Nwd2, NACHT and WD repeat domain containing 2 in Rattus norvegicus [A0A0G2JZT1]

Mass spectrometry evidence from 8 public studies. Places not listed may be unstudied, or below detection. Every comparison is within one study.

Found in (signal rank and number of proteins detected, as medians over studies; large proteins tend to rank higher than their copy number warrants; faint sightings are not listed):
- frontal cortex	rank 840 of 6700 (1 study)
- neurointermediate lobe of pituitary	rank 1700 of 7400 (2 studies, 1300 to 2100)
- hippocampus	rank 2200 of 5600 (5 studies, 1200 to 2800)

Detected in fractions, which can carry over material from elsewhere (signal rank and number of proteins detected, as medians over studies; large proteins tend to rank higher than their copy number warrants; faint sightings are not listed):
- frontal cortex, synaptosomes	rank 790 of 6700 (1 study)